## Hyocholic acid

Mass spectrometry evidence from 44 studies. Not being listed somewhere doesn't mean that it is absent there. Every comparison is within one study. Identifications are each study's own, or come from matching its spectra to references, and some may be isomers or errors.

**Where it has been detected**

  blood plasma (Homo sapiens)  9 studies
  feces (Homo sapiens)  6 studies
  blood serum (Homo sapiens)  5 studies
  feces (Mus musculus)  4 studies
  cecal contents (Mus musculus)  4 studies
  liver (Mus musculus)  3 studies
  colon contents (Mus musculus)  2 studies
  feces (microbial community with Homo sapiens)  2 studies
  feces (Callithrix jacchus)  1 study
  cecum (Gallus gallus)  1 study
  cecum (Gallus gallus with Campylobacter jejuni)  1 study
  duodenum (Homo sapiens with microbial community)  1 study
  jejunum (Homo sapiens with microbial community)  1 study
  colon mucosa (Homo sapiens)  1 study
  urine (Homo sapiens)  1 study
  left ventricle (Homo sapiens)  1 study
  right atrium (Homo sapiens)  1 study
  right ventricle (Homo sapiens)  1 study
  gut contents (Mus musculus)  1 study
  ileum (Mus musculus)  1 study
  blood plasma (Mus musculus)  1 study
  blood serum (Mus musculus)  1 study
  colon mucosa (Mus musculus)  1 study
  heart (Mus musculus)  1 study
  stomach contents (Mus musculus)  1 study
  proximal small intestine contents (Mus musculus)  1 study
  mid small intestine contents (Mus musculus)  1 study
  distal small intestine contents (Mus musculus)  1 study
  feces (Mus musculus with Limosilactobacillus reuteri)  1 study
  blood plasma (Rattus norvegicus)  1 study

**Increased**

  caecal contents of adult male conventional C57BL/6J mice | restraint stress (collected 45 min later) vs naive | 3.2× (n=7)

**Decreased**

  luminal contents of the cecum of C57BL/6 mice | amoxicillin vs vehicle | 50× (n=6)
  cecum contents of mice | cefoperazone vs vehicle | 9.7× (n=5)
  colon contents of mice | cefoperazone vs vehicle | 11× (n=5)
  luminal contents of the colon of C57BL/6 mice | amoxicillin vs vehicle | 38× (n=5)
  luminal contents of the distal small intestine of C57BL/6 mice | amoxicillin vs vehicle | 41× (n=6)
  duodenum contents of mice | cefoperazone vs vehicle | 7.7× (n=5)
  feces of healthy adult humans | centenarians vs young adults (21-55 years) | 6.9× (n=48)
  intestinal contents of female mice | cefoperazone (10 days, no recovery) vs no antibiotics | 53× (n=5)
  intestinal contents of female mice | clindamycin vs no antibiotics | 110× (n=5)
  intestinal contents of female mice | vancomycin vs no antibiotics | 130× (n=6)
  intestinal contents of male mice | cefoperazone (10 days, no recovery) vs no antibiotics | 220× (n=5)
  intestinal contents of male mice | clindamycin vs no antibiotics | 190× (n=6)
  heart of male C57BL/6J mice | high-fat diet vs chow diet | 3.2× (n=3)
  heart of male C57BL/6J mice | high-fat high-sucrose diet vs chow diet | 4.3× (n=3)
  ileum contents of mice | cefoperazone vs vehicle | 330× (n=5)
  jejunum contents of mice | cefoperazone vs vehicle | 270× (n=5)
  liver of adult male C57BL/6J mice | high-fat high-sucrose diet vs chow diet | 1.9× (n=3)
  luminal contents of the mid small intestine of C57BL/6 mice | amoxicillin vs vehicle | 28× (n=6)
  luminal contents of the proximal small intestine of C57BL/6 mice | amoxicillin vs vehicle | 49× (n=6)
  luminal contents of the stomach of C57BL/6 mice | amoxicillin vs vehicle | 6.1× (n=6)
  stool of mice | cefoperazone vs vehicle | 23× (n=5)